Title: Calreticulin (LOC106613685), Salmo salar

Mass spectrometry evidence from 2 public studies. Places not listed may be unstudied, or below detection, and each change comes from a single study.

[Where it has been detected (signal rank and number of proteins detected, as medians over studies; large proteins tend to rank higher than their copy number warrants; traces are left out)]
- pituitary gland [no. 89 of 9400 (1 study)]
- telencephalon [no. 1000 of 9700 (1 study)]
- cerebellum [no. 1300 of 9300 (1 study)]
- skin mucus [no. 440 of 860 (1 study)]
- medulla oblongata [no. 1800 of 9100 (1 study)]
- optic tectum [no. 1900 of 9400 (1 study)]